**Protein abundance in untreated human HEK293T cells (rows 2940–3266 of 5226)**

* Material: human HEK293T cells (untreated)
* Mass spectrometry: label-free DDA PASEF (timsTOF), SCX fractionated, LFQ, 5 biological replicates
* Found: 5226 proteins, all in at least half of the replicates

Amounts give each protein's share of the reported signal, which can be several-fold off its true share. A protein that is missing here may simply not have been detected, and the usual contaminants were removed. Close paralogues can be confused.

* FHOD1: 33 ppm
* LSM6: 33 ppm, seen in 4 of 5
* TYSND1: 33 ppm
* MRPS10: 33 ppm
* DDX49: 33 ppm
* GNAQ: 33 ppm
* NSUN5: 33 ppm
* CAMK1: 33 ppm
* ME1: 33 ppm
* CHD1L: 33 ppm
* FLOT2: 33 ppm
* MRPL32: 33 ppm
* TNPO2: 33 ppm
* SH3PXD2B: 33 ppm
* STRN: 33 ppm
* MED27: 33 ppm, seen in 4 of 5
* FBXO22: 33 ppm
* ATP2C1: 33 ppm
* CWF19L1: 33 ppm
* TRIM25: 33 ppm
* TTC38: 32 ppm
* DAXX: 32 ppm
* KLF16: 32 ppm
* ALCAM: 32 ppm
* FLII: 32 ppm
* TRIP4: 32 ppm
* PPM1E: 32 ppm, seen in 4 of 5
* TARS3: 32 ppm
* NAA40: 32 ppm
* GNS: 32 ppm
* MRPL49: 32 ppm
* UBE2L3/UBE2L5: 32 ppm
* NDUFS5: 32 ppm, seen in 4 of 5
* RABGAP1: 32 ppm
* ABCC1: 32 ppm
* C19orf47: 32 ppm
* ERCC2: 32 ppm
* YTHDF1: 32 ppm
* SNF8: 32 ppm
* MICU2: 32 ppm
* VCPIP1: 32 ppm
* COG8: 32 ppm, seen in 3 of 5
* SMAD4: 32 ppm, seen in 4 of 5
* MOGS: 32 ppm
* C9orf78: 32 ppm
* RBM6: 32 ppm
* DCAF1: 32 ppm
* SCAF1: 32 ppm
* SPCS3: 32 ppm
* SYNE2: 32 ppm
* BCAT1: 32 ppm
* ZZEF1: 32 ppm
* CDK5: 32 ppm
* ARHGAP17: 32 ppm
* MKRN2: 32 ppm
* TES: 32 ppm
* HEATR6: 32 ppm
* SPRYD4: 32 ppm
* HOXA11: 32 ppm
* LRCH2: 32 ppm
* GNPAT: 32 ppm
* AP3B1: 32 ppm
* SEH1L: 32 ppm
* MAPKAPK3: 32 ppm
* NDUFAF1: 32 ppm
* GLTP: 32 ppm, seen in 4 of 5
* ZNHIT2: 32 ppm, seen in 4 of 5
* PLCG1: 31 ppm
* MSMO1: 31 ppm, seen in 4 of 5
* MYO1B: 31 ppm
* MTCH1: 31 ppm
* OSGEP: 31 ppm
* GUK1: 31 ppm
* TDRKH: 31 ppm
* MAP7D2: 31 ppm
* RPUSD2: 31 ppm
* FOXRED1: 31 ppm, seen in 4 of 5
* KCTD3: 31 ppm
* SCRN1: 31 ppm
* NHERF2: 31 ppm
* PAXBP1: 31 ppm
* IVD: 31 ppm
* PCCB: 31 ppm
* RACGAP1: 31 ppm
* MCU: 31 ppm
* NAT14: 31 ppm, seen in 3 of 5
* ADNP: 31 ppm
* TMCO1: 31 ppm
* ASAH1: 31 ppm
* WRNIP1: 31 ppm
* PTPN9: 31 ppm, seen in 4 of 5
* SNX27: 31 ppm
* SEC11A: 31 ppm
* INPP5K: 31 ppm, seen in 3 of 5
* TBK1: 31 ppm
* PTBP2: 31 ppm
* GINS3: 31 ppm
* APP: 31 ppm
* ARPC1A: 31 ppm
* USP16: 31 ppm
* DHX34: 31 ppm
* MAP2K3: 31 ppm, seen in 4 of 5
* PDLIM5: 31 ppm
* ARID4B: 31 ppm
* ARIH2: 31 ppm
* ALAS1: 31 ppm
* NIPBL: 31 ppm
* BLVRB: 30 ppm
* TMOD3: 30 ppm
* KATNA1: 30 ppm
* BAG3: 30 ppm
* MRPL14: 30 ppm
* ACO1: 30 ppm
* EXOC3: 30 ppm
* RBM12B: 30 ppm
* FOXC1: 30 ppm
* SLC27A2: 30 ppm
* EFL1: 30 ppm
* KIF20A: 30 ppm
* NOA1: 30 ppm
* LYPLA1: 30 ppm
* EIF2B3: 30 ppm
* TBC1D9B: 30 ppm
* MAP4K4: 30 ppm
* ARPC1B: 30 ppm
* BCL7A: 30 ppm, seen in 4 of 5
* UBE4B: 30 ppm
* MARCHF5: 30 ppm
* KLHL7: 30 ppm
* PHF14: 30 ppm
* CPSF4: 30 ppm
* CASK: 30 ppm
* VPS50: 30 ppm
* PRORP: 30 ppm
* UBR7: 30 ppm
* POP4: 30 ppm
* HIRA: 30 ppm
* DAG1: 30 ppm
* WDR74: 30 ppm
* ZNF512B: 30 ppm
* SPG11: 30 ppm, seen in 4 of 5
* TM9SF3: 30 ppm
* YPEL5: 30 ppm
* SPECC1L: 30 ppm
* ARFGAP2: 29 ppm
* GNL1: 29 ppm
* TXNL4A: 29 ppm, seen in 4 of 5
* NOL8: 29 ppm
* ZC3H8: 29 ppm
* FBXW11: 29 ppm
* ECHDC1: 29 ppm
* HRAS: 29 ppm
* TXNDC15: 29 ppm, seen in 4 of 5
* NPC1: 29 ppm
* POLDIP2: 29 ppm
* TLK2: 29 ppm
* TAF6L: 29 ppm, seen in 4 of 5
* NIF3L1: 29 ppm
* GAK: 29 ppm
* ACSL4: 29 ppm
* TRAPPC8: 29 ppm
* RANBP9: 29 ppm
* ERLEC1: 29 ppm, seen in 4 of 5
* CCDC137: 29 ppm
* DHTKD1: 29 ppm
* HNRNPLL: 29 ppm
* ITSN1: 29 ppm
* METTL13: 29 ppm
* MKRN1: 29 ppm
* CYFIP1: 29 ppm
* NCSTN: 29 ppm, seen in 4 of 5
* ATF7IP: 29 ppm
* RPS19BP1: 29 ppm
* HACL1: 29 ppm
* NDC80: 29 ppm
* WASHC2A: 29 ppm
* TRMT61A: 29 ppm, seen in 4 of 5
* COX6B1: 29 ppm
* HEXIM1: 29 ppm
* KATNB1: 29 ppm
* C17orf75: 29 ppm
* THAP4: 29 ppm
* FLYWCH1: 29 ppm
* ITGA6: 29 ppm
* FTO: 29 ppm
* PRPSAP1: 29 ppm
* PDP1: 29 ppm
* SATB2: 29 ppm
* PBDC1: 29 ppm
* TAB1: 29 ppm
* TAMM41: 29 ppm
* KRT18: 29 ppm
* RUFY1: 29 ppm
* CFDP1: 29 ppm
* WIPI2: 29 ppm
* SETD3: 29 ppm
* CLGN: 29 ppm
* PPP1R12A: 29 ppm
* NT5DC3: 29 ppm
* SMG6: 29 ppm
* URB1: 29 ppm
* NEMP1: 29 ppm
* NOM1: 29 ppm
* CASC3: 29 ppm
* PIGK: 29 ppm
* LMAN1: 29 ppm
* RASAL2: 29 ppm
* ACAP2: 28 ppm
* SPATS2: 28 ppm
* RRAS2: 28 ppm
* RECQL: 28 ppm
* SETD7: 28 ppm
* USP1: 28 ppm
* OSBPL2: 28 ppm
* DNAJC21: 28 ppm
* COPS8: 28 ppm
* NCK2: 28 ppm, seen in 3 of 5
* EPPK1: 28 ppm
* PRPF38A: 28 ppm
* LCOR: 28 ppm
* TRMT61B: 28 ppm, seen in 4 of 5
* THNSL1: 28 ppm
* PCGF1: 28 ppm, seen in 4 of 5
* CDK12: 28 ppm
* YJU2: 28 ppm
* ZMYM1: 28 ppm
* KANSL3: 28 ppm
* SELENOS: 28 ppm
* ADD2: 28 ppm
* MARK3: 28 ppm
* AGPAT1: 28 ppm, seen in 3 of 5
* NOP9: 28 ppm
* MLST8: 28 ppm
* PALLD: 28 ppm
* ARHGEF2: 28 ppm
* GABPA: 28 ppm
* NDFIP2: 28 ppm
* RPS6KA3: 28 ppm
* JPH1: 28 ppm
* INCENP: 28 ppm
* YIPF3: 28 ppm, seen in 4 of 5
* PFDN2: 28 ppm
* YRDC: 28 ppm
* ILK: 28 ppm
* P4HA2: 28 ppm
* RDH14: 28 ppm
* MRM3: 28 ppm
* TMED2: 27 ppm
* HINT1: 27 ppm
* CYFIP2: 27 ppm
* UBLCP1: 27 ppm
* L3MBTL3: 27 ppm
* CZIB: 27 ppm, seen in 4 of 5
* RAP2C: 27 ppm
* METTL3: 27 ppm
* NFYA: 27 ppm
* MRS2: 27 ppm
* GPRIN1: 27 ppm
* NUDCD3: 27 ppm
* VPS33B: 27 ppm
* APBB1: 27 ppm
* ZFYVE16: 27 ppm
* LRRFIP2: 27 ppm
* OVCA2: 27 ppm, seen in 4 of 5
* MBD1: 27 ppm
* SLIT2: 27 ppm
* GGH: 27 ppm
* UBR5: 27 ppm
* MTIF2: 27 ppm
* CBX4: 27 ppm, seen in 4 of 5
* RBM4B: 27 ppm
* FLNC: 27 ppm
* ARPP19: 27 ppm
* PDXDC1: 27 ppm
* KAT7: 27 ppm
* PJA2: 27 ppm, seen in 4 of 5
* DHX29: 27 ppm
* SBF1: 27 ppm
* WASF2: 27 ppm, seen in 4 of 5
* CHDH: 27 ppm
* UBL4A: 27 ppm, seen in 4 of 5
* MRPS33: 27 ppm
* PRCP: 27 ppm
* MAP1S: 27 ppm
* CDC16: 27 ppm
* PLCG2: 27 ppm, seen in 4 of 5
* NT5DC2: 27 ppm
* PIK3R4: 27 ppm
* ALG1: 27 ppm
* PNISR: 27 ppm
* ANXA1: 27 ppm, seen in 4 of 5
* KIF14: 27 ppm
* MARS2: 27 ppm
* BAG5: 27 ppm
* DSCC1: 27 ppm
* C1orf174: 27 ppm
* TICAM2/TMED7: 27 ppm
* OCRL: 27 ppm
* CACTIN: 26 ppm
* HMMR: 26 ppm
* BBX: 26 ppm
* RRP36: 26 ppm
* SESN2: 26 ppm
* ANXA4: 26 ppm
* MAP4K5: 26 ppm, seen in 4 of 5
* ATG9A: 26 ppm
* LAMTOR1: 26 ppm
* THAP12: 26 ppm, seen in 3 of 5
* RCN2: 26 ppm
* SPG7: 26 ppm
* OSBPL8: 26 ppm
* CCNA2: 26 ppm
* NME3: 26 ppm
* CCDC8: 26 ppm
* TNPO3: 26 ppm
* CHMP6: 26 ppm, seen in 3 of 5
* DDX20: 26 ppm
* SLC4A7: 26 ppm
* WDR73: 26 ppm
* TMEM230: 26 ppm, seen in 4 of 5
* ISCU: 26 ppm, seen in 4 of 5
* ARPC5L: 26 ppm
* TMEM209: 26 ppm
* CDC23: 26 ppm
* CHEK2: 26 ppm
* COL1A2: 26 ppm, seen in 4 of 5
* SKIC2: 26 ppm